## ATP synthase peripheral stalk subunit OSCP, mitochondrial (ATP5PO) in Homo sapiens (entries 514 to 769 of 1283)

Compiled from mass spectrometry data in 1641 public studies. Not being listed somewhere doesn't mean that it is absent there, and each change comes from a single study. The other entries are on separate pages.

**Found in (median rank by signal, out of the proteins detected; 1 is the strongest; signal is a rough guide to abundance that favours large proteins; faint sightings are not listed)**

  sonicate fluid; #430 of 2700 (1 study)
  MOLT-16 cells; #470 of 3400 (1 study)
  kidney stone; #160 of 400 (1 study)
  cardiac fibroblasts; #460 of 3200 (2 studies, 390 to 540)
  SCC-25 cells; #470 of 3300 (1 study)
  KURAMOCHI cells; #590 of 5100 (1 study)
  MDA-MB-435 cells; #370 of 2000 (1 study)
  hematopoietic stem cells; #490 of 3500 (1 study)
  BJ-5ta cells; #660 of 6400 (1 study)
  pelvis; #610 of 5400 (1 study)
  Caki-1 cells; #390 of 2200 (3 studies, 340 to 680)
  H1688 cells; #390 of 2200 (1 study)
  peripheral blood mononuclear cells; #640 of 5900 (5 studies, 140 to 1500)
  T cells; #510 of 3700 (7 studies, 200 to 890)
  lung; #470 of 3200 (10 studies, middle half 330 to 740)
  MDA-MB-468 cells; #630 of 5600 (5 studies, 450 to 990)
  AC16 cells; #680 of 6500 (2 studies, 250 to 1100)
  LPS141 cells; #680 of 6600 (1 study)
  mesangial cells; #700 of 6800 (1 study)
  myotubes; #420 of 2500 (3 studies, 280 to 460)
  HGEK-16 gingival keratinocytes (Homo sapiens with Aggregatibacter aphrophilus with Aggregatibacter actinomycetemcomitans); #490 of 3300 (1 study)
  PeTa cells; #510 of 3700 (1 study)
  H460 cells; #580 of 4800 (2 studies, 390 to 780)
  BT40 cells; #580 of 4600 (1 study)
  alveolar type 2 epithelial cells; #430 of 2600 (1 study)
  HCC38 cells; #260 of 960 (1 study)
  OCI-AML5 cells; #650 of 5900 (1 study)
  SiHa cells (Homo sapiens with Human papillomavirus type 16); #530 of 3900 (1 study)
  ES-2 cells; #590 of 4800 (1 study)
  placenta barrier model; #710 of 7000 (1 study)
  SK-N-BE(2) cells (Homo sapiens with Human alphaherpesvirus 3); #640 of 5600 (1 study)
  SK-BR-3 cells; #640 of 5600 (3 studies, 500 to 2300)
  mesenchymal stem cells; #600 of 4800 (4 studies, 180 to 1800)
  MOLT-4 cells; #640 of 5600 (2 studies, 620 to 670)
  U2OS cells; #600 of 4800 (20 studies, middle half 410 to 1000)
  exocrine pancreas parenchyma; #430 of 2500 (1 study)
  skin dermal-epidermal junction; #260 of 920 (1 study)
  Expi293F cells; #510 of 3400 (1 study)
  DLD-1 cells; #560 of 4200 (8 studies, middle half 550 to 680)
  A549 cells (Homo sapiens with Human adenovirus C serotype 5); #650 of 5600 (1 study)
  CD8+ T cell clones; #460 of 2800 (1 study)
  A1847 cells; #580 of 4400 (1 study)
  SW480 cells; #700 of 6500 (9 studies, middle half 510 to 830)
  A549-ACE2 cells (Homo sapiens with Severe acute respiratory syndrome-related coronavirus); #660 of 5700 (1 study)
  iPSC-derived cortical neurons; #650 of 5500 (2 studies, 450 to 850)
  BJ fibroblasts; #440 of 2500 (1 study)
  HGEK-16 gingival keratinocytes (Homo sapiens with Aggregatibacter aphrophilus); #510 of 3300 (1 study)
  tumor; #700 of 6200 (1 study)
  Patu-T cells; #470 of 2800 (1 study)
  BLM cells; #780 of 7700 (1 study)
  lung alveoli; #370 of 1700 (1 study)
  cancer-associated fibroblasts; #730 of 6700 (2 studies, 440 to 1000)
  Burkitt lymphoma tumor; #620 of 4900 (1 study)
  infrarenal aorta; #440 of 2300 (1 study)
  brain parenchyma; #220 of 570 (1 study)
  Hs 766T cells; #440 of 2400 (2 studies, 330 to 560)
  Ewing sarcoma cells; #770 of 7300 (1 study)
  NCI-H929 cells; #830 of 8500 (1 study)
  lymph node; #410 of 2000 (1 study)
  RMG-1 cells; #460 of 2500 (1 study)
  JSQ-3 cells; #520 of 3300 (1 study)
  WM239A cells; #770 of 7200 (1 study)
  bone marrow stromal cells; #480 of 2800 (2 studies, 420 to 550)
  amnion; #420 of 2100 (1 study)
  HFE cells; #370 of 1700 (1 study)
  LN-229 cells; #400 of 2000 (2 studies, 200 to 610)
  dorsolateral prefrontal cortex; #490 of 2800 (1 study)
  breast lobules; #280 of 900 (1 study)
  HGEK-16 gingival keratinocytes; #510 of 3100 (1 study)
  skin; #500 of 2900 (14 studies, middle half 360 to 790)
  retinal pigment epithelium; #780 of 7100 (1 study)
  GAMG cells; #770 of 7000 (2 studies, 170 to 1400)
  AGS cells; #670 of 5300 (3 studies, 470 to 740)
  A549 cells (Homo sapiens with Severe acute respiratory syndrome coronavirus 2); #590 of 4100 (4 studies, 460 to 940)
  neural retina; #270 of 810 (1 study)
  LUHMES cells; #640 of 4700 (2 studies, 320 to 960)
  brown adipocytes; #520 of 3100 (1 study)
  stem cell-derived cerebral organoids; #700 of 5600 (1 study)
  meningioma; #380 of 1600 (2 studies, 200 to 550)
  adipose-derived stem cells; #520 of 3100 (1 study)
  stem cell-derived islets; #640 of 4700 (1 study)
  esophagus; #500 of 2800 (6 studies, 240 to 970)
  BPH1 cells; #380 of 1600 (1 study)
  H292 cells; #390 of 1700 (1 study)
  HGEK-16 gingival keratinocytes (Homo sapiens with Aggregatibacter actinomycetemcomitans); #540 of 3300 (1 study)
  H226 cells; #530 of 3100 (1 study)
  HMC3 cells; #850 of 8100 (2 studies, 660 to 1000)
  PLB-985 cells; #730 of 5900 (1 study)
  CFPAC-1 cells; #440 of 2200 (2 studies, 420 to 470)
  breast cell lines; #460 of 2300 (1 study)
  spinal cord; #270 of 820 (1 study)
  bone marrow plasma cells; #670 of 4900 (2 studies, 380 to 970)
  aortic valve; #590 of 3800 (1 study)
  HaCaT cells (Homo sapiens with Human alphaherpesvirus 1); #730 of 5800 (1 study)
  sural nerve; #290 of 920 (1 study)
  lung airway cells; #370 of 1500 (1 study)
  lung microvascular endothelial cells; #650 of 4600 (1 study)
  duodenum; #350 of 1300 (2 studies, 150 to 560)
  UMRC-2 cells; #480 of 2400 (1 study)
  HPAF-II cells; #500 of 2700 (3 studies, 140 to 510)
  differentiated SH-SY5Y cells; #360 of 1300 (1 study)
  inner foreskin; #240 of 580 (1 study)
  olfactory mucosa; #560 of 3300 (1 study)
  platelets; #540 of 3100 (7 studies, 270 to 870)
  Capan-2 cells; #480 of 2400 (3 studies, 400 to 550)
  neuroepithelial stem cells; #560 of 3200 (1 study)
  blood platelets; #500 of 2600 (4 studies, 360 to 1100)
  colon submucosa/wall; #540 of 3000 (1 study)
  HMEC-1 cells; #570 of 3300 (1 study)
  OECM-1 cells; #800 of 6700 (1 study)
  JeKo-1 cells; #730 of 5500 (1 study)
  Tig120 fibroblasts; #580 of 3500 (1 study)
  OVCAR-8 cells; #760 of 6000 (3 studies, 710 to 2300)
  endothelial cells; #510 of 2700 (2 studies, 82 to 930)
  outer foreskin; #240 of 600 (1 study)
  1321N1 cells; #1000 of 11000 (1 study)
  endometrial organoids; #320 of 1100 (1 study)
  skeletal muscle organoids; #300 of 920 (1 study)
  SK-HEP-1 cells; #600 of 3600 (1 study)
  thymus; #550 of 3100 (1 study)
  renal proximal tubular epithelial cells; #860 of 7500 (1 study)
  HPDE cells; #500 of 2500 (1 study)
  SeAx cells; #590 of 3500 (1 study)
  CD8+ T cells; #490 of 2400 (4 studies, 270 to 920)
  SD-1 cells; #760 of 5700 (1 study)
  urothelial cells; #880 of 7500 (1 study)
  cerebellar white matter; #300 of 890 (1 study)
  renal proximal tubular epithelial cells (Homo sapiens with BK polyomavirus); #880 of 7500 (1 study)
  A549-ACE2 cells; #760 of 5700 (3 studies, 600 to 830)
  ARPE-19 cells; #820 of 6600 (2 studies, 430 to 1200)
  RKO cells; #740 of 5200 (9 studies, middle half 510 to 860)
  C-28/I2 cells; #630 of 3800 (1 study)
  skull; #660 of 4200 (2 studies, 440 to 880)
  A549-ACE2 cells (Homo sapiens with Severe acute respiratory syndrome coronavirus 2); #770 of 5700 (3 studies, 660 to 910)
  Mono-Mac-6 cells; #790 of 6000 (1 study)
  testicular peritubular cells; #520 of 2600 (2 studies)
  urothelial cells (Homo sapiens with BK polyomavirus); #890 of 7500 (1 study)
  pancreatic tumor; #730 of 5100 (4 studies, 480 to 900)
  dental pulp; #300 of 870 (1 study)
  EOL-1 cells; #800 of 5900 (1 study)
  A431/CCKBR cells; #620 of 3500 (1 study)
  AsPC-1 cells; #660 of 4000 (3 studies, 280 to 990)
  epidermis; #450 of 1900 (5 studies, 390 to 1200)
  ACHN cells; #620 of 3400 (1 study)
  BT-20 cells; #820 of 6000 (2 studies, 400 to 1200)
  Ishikawa cells; #770 of 5400 (2 studies, 560 to 980)
  myoblasts (Homo sapiens with Zika virus); #600 of 3300 (1 study)
  femoral artery; #640 of 3600 (1 study)
  HCT-15 cells; #810 of 5900 (2 studies, 320 to 1300)
  BxPC-3 cells; #610 of 3300 (3 studies, 410 to 610)
  RT-112 cells; #540 of 2600 (1 study)
  PL45 cells; #530 of 2500 (1 study)
  breast; #510 of 2300 (6 studies, 380 to 790)
  ERα-CALUX cells; #730 of 4700 (1 study)
  endometrium; #670 of 4000 (1 study)
  NB1 cells; #980 of 8300 (2 studies, 520 to 1400)
  ACH-3P cells; #550 of 2600 (1 study)
  dermal microvascular endothelial cells; #880 of 6700 (2 studies, 530 to 1200)
  MDA-MB-231 cells; #710 of 4300 (38 studies, middle half 490 to 950)
  LS1034 cells; #960 of 7900 (1 study)
  umbilical vein endothelial cells; #690 of 4100 (6 studies, 300 to 1300)
  fibroblasts (Homo sapiens with human cytomegalovirus); #880 of 6600 (1 study)
  HSC-6 cells; #620 of 3200 (1 study)
  bone marrow stromal stem cells; #660 of 3700 (1 study)
  endometrial stromal cells; #390 of 1300 (1 study)
  KM12L4a cells; #820 of 5600 (1 study)
  SUIT-2 cells; #520 of 2300 (2 studies, 500 to 550)
  bone marrow-derived mesenchymal stromal cells; #280 of 650 (1 study)
  EBC-1 cells; #770 of 5000 (2 studies, 630 to 900)
  Ewing sarcoma xenograft tumors (Homo sapiens with Mus musculus); #810 of 5600 (1 study)
  frontal lobe; #590 of 3000 (1 study)
  BT-474 cells; #830 of 5800 (4 studies, 280 to 3700)
  A549-hACE2 cells; #900 of 6700 (1 study)
  A673 cells; #840 of 5900 (2 studies, 770 to 920)
  A549 cells (Homo sapiens with Simian adenovirus Y25 with Severe acute respiratory syndrome coronavirus 2); #880 of 6400 (1 study)
  fibroblastic foci; #490 of 2000 (2 studies, 470 to 520)
  aortic smooth muscle cells; #800 of 5300 (1 study)
  epidermis of skin equivalent; #670 of 3700 (1 study)
  iPSC-derived neural stem cells (Homo sapiens with Zika virus); #430 of 1500 (1 study)
  MM6 cells; #860 of 5900 (1 study)
  gingiva; #420 of 1400 (1 study)
  H1944 cells; #580 of 2700 (1 study)
  melanoma; #970 of 7300 (3 studies, 520 to 3900)
  HBLAK cells; #560 of 2400 (1 study)
  ovary; #680 of 3600 (2 studies, 640 to 720)
  NCI-H1975 cells; #840 of 5500 (2 studies, 670 to 1000)
  luminal progenitor cells; #870 of 5800 (1 study)
  mitral valve; #620 of 3000 (1 study)
  sputum; #540 of 2200 (2 studies, 360 to 720)
  451Lu cells; #720 of 4000 (1 study)
  PL-21 cells; #870 of 5700 (1 study)
  mature scar; #430 of 1400 (1 study)
  ECRF24 cells; #660 of 3300 (1 study)
  brain capillary; #230 of 390 (1 study)
  RPE1 cells; #640 of 3000 (5 studies, 240 to 810)
  HK-2 cells (Homo sapiens with Severe acute respiratory syndrome coronavirus 2); #770 of 4300 (1 study)
  iPSC-derived neural stem cells; #450 of 1500 (1 study)
  SUIT-2.028 cells; #490 of 1700 (1 study)
  MCF7-TR cells; #660 of 3100 (1 study)
  HPNE cells; #830 of 4900 (1 study)
  bronchial epithelial cells; #720 of 3700 (3 studies, 480 to 920)
  semen; #500 of 1800 (1 study)
  RPTEC/TERT1 cells; #680 of 3300 (2 studies, 450 to 910)
  A549-hACE2 cells (Homo sapiens with Severe acute respiratory syndrome coronavirus 2); #970 of 6700 (1 study)
  NLF cells; #710 of 3600 (1 study)
  SF188 cells; #620 of 2800 (1 study)
  myoblasts; #620 of 2700 (2 studies, 610 to 630)
  HCC827 cells; #810 of 4500 (2 studies, 340 to 1300)
  glomerulus; #510 of 1800 (5 studies, 380 to 780)
  carotid atherosclerotic plaque; #660 of 3000 (2 studies, 620 to 700)
  RS4;11 cells; #920 of 5800 (1 study)
  U937 cells; #880 of 5400 (6 studies, 300 to 1600)
  B cells; #650 of 2900 (3 studies, 490 to 1500)
  HFF cells infected with parasites (Toxoplasma gondii with Homo sapiens); #770 of 4000 (1 study)
  GP2d cells; #960 of 6200 (1 study)
  THP-1 macrophages (Homo sapiens with Vaccinia virus); #1000 of 7200 (1 study)
  WI-38 cells; #620 of 2500 (1 study)
  pancreatic ductal adenocarcinoma cells; #460 of 1400 (1 study)
  circulating osteoprogenitor cells; #660 of 2900 (1 study)
  coronary artery smooth muscle cells; #740 of 3600 (2 studies, 640 to 840)
  medial ganglionic eminence; #340 of 760 (1 study)
  bronchial epithelial cells (Homo sapiens with Severe acute respiratory syndrome coronavirus 2); #910 of 5400 (1 study)
  SNU-387 cells; #990 of 6300 (2 studies, 350 to 1600)
  SCC61 cells; #720 of 3300 (1 study)
  MO3.13 cells; #540 of 1800 (4 studies, 380 to 1000)
  urothelial tumor cells; #760 of 3700 (1 study)
  SKM-1 cells; #970 of 6000 (1 study)
  urothelial tumoroids; #780 of 3800 (1 study)
  MCF7 and T47D cells; #1100 of 7400 (1 study)
  glomeruli; #510 of 1600 (3 studies, 460 to 580)
  bone marrow mesenchymal progenitor cells; #750 of 3500 (1 study)
  pancreatic cancer cell lines; #750 of 3500 (1 study)
  lateral ganglionic eminence; #360 of 770 (1 study)
  KG-1 cells; #990 of 6000 (1 study)
  WPMY-1 cells; #710 of 3100 (1 study)
  umbilical cord blood; #600 of 2200 (1 study)
  hESC-derived organoids; #1100 of 7200 (1 study)
  OSU-CLL cells; #370 of 840 (1 study)
  iPSC-derived neural stem cells (Homo sapiens with Dengue virus); #500 of 1500 (1 study)
  JJN-3 cells; #1200 of 8400 (1 study)
  Panc 10.05 cells; #960 of 5500 (1 study)
  internal thoracic artery endothelial cells; #710 of 3000 (1 study)
  olfactory neuroepithelial cells; #700 of 2900 (1 study)
  BT-549 cells; #1000 of 5900 (4 studies, 770 to 1500)
  Caki-2 cells; #600 of 2100 (2 studies, 470 to 720)
  anus; #660 of 2600 (1 study)
  SNU-C5 cells (Homo sapiens with Escherichia coli); #1300 of 9100 (1 study)
  HLE-B3 cells; #890 of 4600 (1 study)
  lymphoblastoid cells; #790 of 3600 (2 studies, 620 to 970)
  dental pulp stem cells; #880 of 4400 (1 study)
  MDA-MB-231-LM2 cells; #990 of 5600 (1 study)
  lens; #420 of 980 (1 study)
  triple-negative breast cancer cells; #640 of 2300 (1 study)
  SNU-C5 cells; #1200 of 8000 (1 study)
  RD cells (Homo sapiens with Enterovirus A71); #680 of 2600 (1 study)
  SW1990 cells; #1100 of 7000 (1 study)